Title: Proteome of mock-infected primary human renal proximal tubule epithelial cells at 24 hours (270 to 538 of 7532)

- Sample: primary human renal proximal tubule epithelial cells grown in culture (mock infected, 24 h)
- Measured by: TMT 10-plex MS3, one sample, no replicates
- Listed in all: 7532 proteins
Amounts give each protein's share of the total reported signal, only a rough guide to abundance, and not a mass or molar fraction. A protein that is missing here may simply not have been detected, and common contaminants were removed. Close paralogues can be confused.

270. AKR1A1 – Aldo-keto reductase family 1 member A1 | 0.05%
271. CAPG – Macrophage-capping protein | 0.05%
272. CTNNB1 – Catenin beta-1 | 0.05%
273. SMC4 – Structural maintenance of chromosomes protein 4 | 0.05%
274. MYO1C – Unconventional myosin-Ic | 0.05%
275. PDCD11 – Protein RRP5 homolog | 0.049%
276. AKR1B1 – Aldo-keto reductase family 1 member B1 | 0.049%
277. MYL12A – Myosin regulatory light chain 12A | 0.049%
278. UGGT1 – UDP-glucose:glycoprotein glucosyltransferase 1 | 0.049%
279. AHCY – Adenosylhomocysteinase | 0.049%
280. ENO3 – Beta-enolase | 0.049%
281. CTNNA1 – Catenin alpha-1 | 0.049%
282. YWHAQ – 14-3-3 protein theta | 0.049%
283. RPL8 – Large ribosomal subunit protein uL2 | 0.049%
284. NARS1 – Asparagine--tRNA ligase, cytoplasmic | 0.049%
285. DDX3X – ATP-dependent RNA helicase DDX3X | 0.049%
286. ARCN1 – Coatomer subunit delta | 0.049%
287. PFAS – Phosphoribosylformylglycinamidine synthase | 0.049%
288. AGRN – Agrin | 0.049%
289. WDR1 – WD repeat-containing protein 1 | 0.049%
290. VCAN – Versican core protein | 0.049%
291. HNRNPC – Heterogeneous nuclear ribonucleoproteins C1/C2 | 0.048%
292. EIF2S2 – Eukaryotic translation initiation factor 2 subunit 2 | 0.048%
293. TWF1 – Twinfilin-1 | 0.048%
294. ATP2A2 – Sarcoplasmic/endoplasmic reticulum calcium ATPase 2 | 0.048%
295. AP2B1 – AP-2 complex subunit beta | 0.048%
296. VDAC1 – Non-selective voltage-gated ion channel VDAC1 | 0.048%
297. GLUD1 – Glutamate dehydrogenase 1, mitochondrial | 0.048%
298. TOP1 – DNA topoisomerase 1 | 0.048%
299. PPA1 – Inorganic pyrophosphatase | 0.048%
300. NIBAN2 – Protein Niban 2 | 0.048%
301. GMPS – GMP synthase [glutamine-hydrolyzing] | 0.048%
302. CTNND1 – Catenin delta-1 | 0.048%
303. SARS – Serine--tRNA ligase, cytoplasmic | 0.048%
304. CAPNS1 – Calpain small subunit 1 | 0.048%
305. RTCB – RNA-splicing ligase RtcB homolog | 0.048%
306. GSPT1 – Eukaryotic peptide chain release factor GTP-binding subunit ERF3A | 0.048%
307. VCAM1 – Vascular cell adhesion protein 1 | 0.048%
308. DARS1 – Aspartate--tRNA ligase, cytoplasmic | 0.048%
309. DLD – Dihydrolipoyl dehydrogenase, mitochondrial | 0.048%
310. GLS – Glutaminase kidney isoform, mitochondrial | 0.047%
311. CASK – Peripheral plasma membrane protein CASK | 0.047%
312. UTP14A – U3 small nucleolar RNA-associated protein 14 homolog A | 0.047%
313. TP53BP1 – TP53-binding protein 1 | 0.047%
314. RPL14 – Large ribosomal subunit protein eL14 | 0.047%
315. PABPC1 – Polyadenylate-binding protein 1 | 0.047%
316. TOP2B – DNA topoisomerase 2-beta | 0.047%
317. ACAT1 – Acetyl-CoA acetyltransferase, mitochondrial | 0.047%
318. TOMM70 – Mitochondrial import receptor subunit TOM70 | 0.047%
319. AP2A1 – AP-2 complex subunit alpha-1 | 0.047%
320. TALDO1 – Transaldolase | 0.047%
321. EPPK1 – Epiplakin | 0.047%
322. TES – Testin | 0.047%
323. GOLGA3 – Golgin subfamily A member 3 | 0.047%
324. SYNE1 – Nesprin-1 | 0.047%
325. EEF1G – Elongation factor 1-gamma | 0.047%
326. RPS19 – Small ribosomal subunit protein eS19 | 0.047%
327. CAPN2 – Calpain-2 catalytic subunit | 0.047%
328. ATP5PB – ATP synthase peripheral stalk subunit b, mitochondrial | 0.046%
329. TUBB6 – Tubulin beta-6 chain | 0.046%
330. HSPH1 – Heat shock protein 105 kDa | 0.046%
331. ROCK1 – Rho-associated protein kinase 1 | 0.046%
332. KHSRP – Far upstream element-binding protein 2 | 0.046%
333. CLIC4 – Chloride intracellular channel protein 4 | 0.046%
334. RPS4X – Small ribosomal subunit protein eS4, X isoform | 0.046%
335. ACAA2 – 3-ketoacyl-CoA thiolase, mitochondrial | 0.045%
336. RAD50 – DNA repair protein RAD50 | 0.045%
337. YWHAH – 14-3-3 protein eta | 0.045%
338. CARMIL1 – F-actin-uncapping protein LRRC16A | 0.045%
339. PPP2R1A – Serine/threonine-protein phosphatase 2A 65 kDa regulatory subunit A alpha isoform | 0.045%
340. HNRNPD – Heterogeneous nuclear ribonucleoprotein D0 | 0.045%
341. RPS17 – Small ribosomal subunit protein eS17 | 0.045%
342. RPL18A – Large ribosomal subunit protein eL20 | 0.045%
343. CUL2 – Cullin-2 | 0.045%
344. SERBP1 – SERPINE1 mRNA-binding protein 1 | 0.045%
345. FKBP5 – Peptidyl-prolyl cis-trans isomerase FKBP5 | 0.045%
346. ACO2 – Aconitate hydratase, mitochondrial | 0.045%
347. RPL34 – Large ribosomal subunit protein eL34 | 0.045%
348. CS – Citrate synthase, mitochondrial | 0.045%
349. MCM3 – DNA replication licensing factor MCM3 | 0.045%
350. SF3B3 – Splicing factor 3B subunit 3 | 0.045%
351. DPYSL3 – Dihydropyrimidinase-related protein 3 | 0.045%
352. RPS9 – Small ribosomal subunit protein uS4 | 0.045%
353. SQOR – Sulfide:quinone oxidoreductase, mitochondrial | 0.045%
354. DDX46 – Probable ATP-dependent RNA helicase DDX46 | 0.045%
355. PDHB – Pyruvate dehydrogenase E1 component subunit beta, mitochondrial | 0.044%
356. BZW1 – eIF5-mimic protein 2 | 0.044%
357. GSTP1 – Glutathione S-transferase P | 0.044%
358. EIF3D – Eukaryotic translation initiation factor 3 subunit D | 0.044%
359. OLA1 – Obg-like ATPase 1 | 0.044%
360. SMC3 – Structural maintenance of chromosomes protein 3 | 0.044%
361. SAE1 – SUMO-activating enzyme subunit 1 | 0.044%
362. KHDRBS1 – KH domain-containing, RNA-binding, signal transduction-associated protein 1 | 0.044%
363. HNRNPR – Heterogeneous nuclear ribonucleoprotein R | 0.044%
364. NT5E – 5'-nucleotidase | 0.044%
365. SUPT16H – FACT complex subunit SPT16 | 0.044%
366. CNOT1 – CCR4-NOT transcription complex subunit 1 | 0.044%
367. TCERG1 – Transcription elongation regulator 1 | 0.044%
368. OXCT1 – Succinyl-CoA:3-ketoacid coenzyme A transferase 1, mitochondrial | 0.044%
369. UBA6 – Ubiquitin-like modifier-activating enzyme 6 | 0.043%
370. BIN1 – Myc box-dependent-interacting protein 1 | 0.043%
371. PSPC1 – Paraspeckle component 1 | 0.043%
372. RDX – Radixin | 0.043%
373. RPL13A – 60S ribosomal protein L13a | 0.043%
374. GANAB – Neutral alpha-glucosidase AB | 0.043%
375. HNRNPUL1 – Heterogeneous nuclear ribonucleoprotein U-like protein 1 | 0.043%
376. DDX17 – Probable ATP-dependent RNA helicase DDX17 | 0.043%
377. DNAJC13 – DnaJ homolog subfamily C member 13 | 0.043%
378. NOLC1 – Nucleolar and coiled-body phosphoprotein 1 | 0.043%
379. EIF4G2 – Eukaryotic translation initiation factor 4 gamma 2 | 0.043%
380. ADH5 – Alcohol dehydrogenase class-3 | 0.042%
381. NHERF1 – Na(+)/H(+) exchange regulatory cofactor NHE-RF1 | 0.042%
382. DDB1 – DNA damage-binding protein 1 | 0.042%
383. DPP3 – Dipeptidyl peptidase 3 | 0.042%
384. BAZ1B – Tyrosine-protein kinase BAZ1B | 0.042%
385. SLC25A5 – ADP/ATP translocase 2 | 0.042%
386. UGDH – UDP-glucose 6-dehydrogenase | 0.042%
387. ITGA3 – Integrin alpha-3 | 0.042%
388. AKAP9 – A-kinase anchor protein 9 | 0.042%
389. ATP6V1A – V-type proton ATPase catalytic subunit A | 0.042%
390. GFPT1 – Glutamine--fructose-6-phosphate aminotransferase [isomerizing] 1 | 0.042%
391. CALU – Calumenin | 0.042%
392. ALDH18A1 – Delta-1-pyrroline-5-carboxylate synthase | 0.042%
393. NOP56 – Nucleolar protein 56 | 0.042%
394. PACSIN2 – Protein kinase C and casein kinase substrate in neurons protein 2 | 0.042%
395. SLK – STE20-like serine/threonine-protein kinase | 0.042%
396. DDX21 – Nucleolar RNA helicase 2 | 0.042%
397. XPO1 – Exportin-1 | 0.042%
398. SAFB – Scaffold attachment factor B1 | 0.042%
399. MYBBP1A – Myb-binding protein 1A | 0.042%
400. MAT2A – S-adenosylmethionine synthase isoform type-2 | 0.042%
401. COTL1 – Coactosin-like protein | 0.042%
402. PPL – Periplakin | 0.041%
403. NUDC – Nuclear migration protein nudC | 0.041%
404. ATP6V1B2 – V-type proton ATPase subunit B, brain isoform | 0.041%
405. PAFAH1B1 – Platelet-activating factor acetylhydrolase IB subunit beta | 0.041%
406. SEPTIN2 – Septin-2 | 0.041%
407. RPL31 – Large ribosomal subunit protein eL31 | 0.041%
408. RBMX – RNA-binding motif protein, X chromosome | 0.041%
409. CSE1L – Exportin-2 | 0.041%
410. NACA – Nascent polypeptide-associated complex subunit alpha, muscle-specific form | 0.041%
411. ECPAS – Proteasome adapter and scaffold protein ECM29 | 0.041%
412. ARHGAP29 – Rho GTPase-activating protein 29 | 0.041%
413. CCN1 – CCN family member 1 | 0.041%
414. SMCHD1 – Structural maintenance of chromosomes flexible hinge domain-containing protein 1 | 0.041%
415. DDX5 – Probable ATP-dependent RNA helicase DDX5 | 0.041%
416. GLOD4 – Glyoxalase domain-containing protein 4 | 0.041%
417. RPL13 – Large ribosomal subunit protein eL13 | 0.041%
418. SKIC3 – Superkiller complex protein 3 | 0.041%
419. HCFC1 – Host cell factor 1 | 0.041%
420. LRBA – Lipopolysaccharide-responsive and beige-like anchor protein | 0.041%
421. RPL10 – Large ribosomal subunit protein uL16 | 0.041%
422. PSMC2 – 26S proteasome regulatory subunit 7 | 0.041%
423. SRRT – Serrate RNA effector molecule homolog | 0.041%
424. CDC42BPB – Serine/threonine-protein kinase MRCK beta | 0.041%
425. SMARCA1 – SWI/SNF-related matrix-associated actin-dependent regulator of chromatin subfamily A member 1 | 0.041%
426. ARFGEF1 – Brefeldin A-inhibited guanine nucleotide-exchange protein 1 | 0.041%
427. OPA1 – Dynamin-like GTPase OPA1, mitochondrial | 0.041%
428. ROCK2 – Rho-associated protein kinase 2 | 0.041%
429. EFTUD2 – 116 kDa U5 small nuclear ribonucleoprotein component | 0.04%
430. RPS5 – Small ribosomal subunit protein uS7 | 0.04%
431. PLOD2 – Procollagen-lysine,2-oxoglutarate 5-dioxygenase 2 | 0.04%
432. RUVBL2 – RuvB-like 2 | 0.04%
433. POLR2A – DNA-directed RNA polymerase II subunit RPB1 | 0.04%
434. EIF3C – Eukaryotic translation initiation factor 3 subunit C | 0.04%
435. YARS1 – Tyrosine--tRNA ligase, cytoplasmic | 0.04%
436. GTF2I – General transcription factor II-I | 0.04%
437. TARDBP – TAR DNA-binding protein 43 | 0.04%
438. SMC2 – Structural maintenance of chromosomes protein 2 | 0.04%
439. RRM1 – Ribonucleoside-diphosphate reductase large subunit | 0.04%
440. CLIP1 – CAP-Gly domain-containing linker protein 1 | 0.04%
441. RPL10A – Large ribosomal subunit protein uL1 | 0.04%
442. RPN1 – Dolichyl-diphosphooligosaccharide--protein glycosyltransferase subunit 1 | 0.04%
443. NNT – NAD(P) transhydrogenase, mitochondrial | 0.04%
444. PCBP1 – Poly(rC)-binding protein 1 | 0.04%
445. NSF – Vesicle-fusing ATPase | 0.04%
446. KIF5B – Kinesin-1 heavy chain | 0.04%
447. CCAR2 – Cell cycle and apoptosis regulator protein 2 | 0.04%
448. RPS11 – Small ribosomal subunit protein uS17 | 0.039%
449. ARPC3 – Actin-related protein 2/3 complex subunit 3 | 0.039%
450. RPL35A – Large ribosomal subunit protein eL33 | 0.039%
451. EIF4A2 – Eukaryotic initiation factor 4A-II | 0.039%
452. TRAP1 – Heat shock protein 75 kDa, mitochondrial | 0.039%
453. HSD17B4 – Peroxisomal multifunctional enzyme type 2 | 0.039%
454. CACYBP – Calcyclin-binding protein | 0.039%
455. HNRNPAB – Heterogeneous nuclear ribonucleoprotein A/B | 0.039%
456. TRIM25 – E3 ubiquitin/ISG15 ligase TRIM25 | 0.039%
457. FERMT2 – Fermitin family homolog 2 | 0.039%
458. FTH1 – Ferritin heavy chain | 0.039%
459. PML – Protein PML | 0.039%
460. ALDH9A1 – 4-trimethylaminobutyraldehyde dehydrogenase | 0.039%
461. THRAP3 – Thyroid hormone receptor-associated protein 3 | 0.039%
462. PGM1 – Phosphoglucomutase-1 | 0.039%
463. CGNL1 – Cingulin-like protein 1 | 0.039%
464. LASP1 – LIM and SH3 domain protein 1 | 0.039%
465. RPL7A – Large ribosomal subunit protein eL8 | 0.039%
466. USP14 – Ubiquitin carboxyl-terminal hydrolase 14 | 0.039%
467. RPS7 – Small ribosomal subunit protein eS7 | 0.039%
468. SEC31A – Protein transport protein Sec31A | 0.039%
469. GCC2 – GRIP and coiled-coil domain-containing protein 2 | 0.039%
470. TFRC – Transferrin receptor protein 1 | 0.039%
471. ACACA – Acetyl-CoA carboxylase 1 | 0.039%
472. SSB – Lupus La protein | 0.039%
473. PAICS – Bifunctional phosphoribosylaminoimidazole carboxylase/phosphoribosylaminoimidazole succinocarboxamide synthetase | 0.039%
474. RPL30 – Large ribosomal subunit protein eL30 | 0.039%
475. ALDH1A1 – Aldehyde dehydrogenase 1A1 | 0.038%
476. PRKCSH – Glucosidase 2 subunit beta | 0.038%
477. ERC1 – ELKS/Rab6-interacting/CAST family member 1 | 0.038%
478. LAP3 – Cytosol aminopeptidase | 0.038%
479. MICAL3 – [F-actin]-monooxygenase MICAL3 | 0.038%
480. SERPINH1 – Serpin H1 | 0.038%
481. GEMIN5 – Gem-associated protein 5 | 0.038%
482. EPHB2 – Ephrin type-B receptor 2 | 0.038%
483. PRDX6 – Peroxiredoxin-6 | 0.038%
484. TXNRD1 – Thioredoxin reductase 1, cytoplasmic | 0.038%
485. NUP98 – Nuclear pore complex protein Nup98-Nup96 | 0.038%
486. CPD – Carboxypeptidase D | 0.038%
487. NUP205 – Nuclear pore complex protein Nup205 | 0.038%
488. HARS1 – Histidine--tRNA ligase, cytoplasmic | 0.038%
489. G6PD – Glucose-6-phosphate 1-dehydrogenase | 0.038%
490. CHMP4B – Charged multivesicular body protein 4b | 0.038%
491. PITRM1 – Presequence protease, mitochondrial | 0.038%
492. CLASP1 – CLIP-associating protein 1 | 0.038%
493. BTF3 – Transcription factor BTF3 | 0.038%
494. BCAP31 – B-cell receptor-associated protein 31 | 0.038%
495. ATP5PD – ATP synthase peripheral stalk subunit d, mitochondrial | 0.038%
496. PARP14 – Protein mono-ADP-ribosyltransferase PARP14 | 0.038%
497. MCM2 – DNA replication licensing factor MCM2 | 0.038%
498. QARS1 – Glutamine--tRNA ligase | 0.038%
499. LMCD1 – LIM and cysteine-rich domains protein 1 | 0.038%
500. ACY1 – Aminoacylase-1 | 0.038%
501. PLIN3 – Perilipin-3 | 0.038%
502. AP3B1 – AP-3 complex subunit beta-1 | 0.037%
503. RRP12 – RRP12-like protein | 0.037%
504. POLR1A – DNA-directed RNA polymerase I subunit RPA1 | 0.037%
505. MCM6 – DNA replication licensing factor MCM6 | 0.037%
506. ACIN1 – Apoptotic chromatin condensation inducer in the nucleus | 0.037%
507. SACS – Sacsin | 0.037%
508. SRRM2 – Serine/arginine repetitive matrix protein 2 | 0.037%
509. RPLP0 – Large ribosomal subunit protein uL10 | 0.037%
510. OGDH – 2-oxoglutarate dehydrogenase, mitochondrial | 0.037%
511. PRMT1 – Protein arginine N-methyltransferase 1 | 0.037%
512. MTREX – Exosome RNA helicase MTR4 | 0.037%
513. SSRP1 – FACT complex subunit SSRP1 | 0.037%
514. LMNB1 – Lamin-B1 | 0.037%
515. NAMPT – Nicotinamide phosphoribosyltransferase | 0.037%
516. DDAH1 – N(G),N(G)-dimethylarginine dimethylaminohydrolase 1 | 0.037%
517. MYO1E – Unconventional myosin-Ie | 0.037%
518. SPATS2L – SPATS2-like protein | 0.037%
519. CTSB – Cathepsin B | 0.037%
520. RPS23 – Small ribosomal subunit protein uS12 | 0.036%
521. ARPC2 – Actin-related protein 2/3 complex subunit 2 | 0.036%
522. CAPZB – F-actin-capping protein subunit beta | 0.036%
523. TPP2 – Tripeptidyl-peptidase 2 | 0.036%
524. SPAG9 – C-Jun-amino-terminal kinase-interacting protein 4 | 0.036%
525. AFDN – Afadin | 0.036%
526. NAP1L1 – Nucleosome assembly protein 1-like 1 | 0.036%
527. ST13 – Hsc70-interacting protein | 0.036%
528. EIF3I – Eukaryotic translation initiation factor 3 subunit I | 0.036%
529. WASHC2A – WASH complex subunit 2A | 0.036%
530. MYO1B – Unconventional myosin-Ib | 0.036%
531. TRIP10 – Cdc42-interacting protein 4 | 0.036%
532. RPL17 – Large ribosomal subunit protein uL22 | 0.036%
533. PTPN1 – Tyrosine-protein phosphatase non-receptor type 1 | 0.036%
534. HSPB1 – Heat shock protein beta-1 | 0.036%
535. ILF2 – Interleukin enhancer-binding factor 2 | 0.036%
536. STAT1 – Signal transducer and activator of transcription 1-alpha/beta | 0.036%
537. PGK2 – Phosphoglycerate kinase 2 | 0.036%
538. LAMA3 – Laminin subunit alpha-3 | 0.036%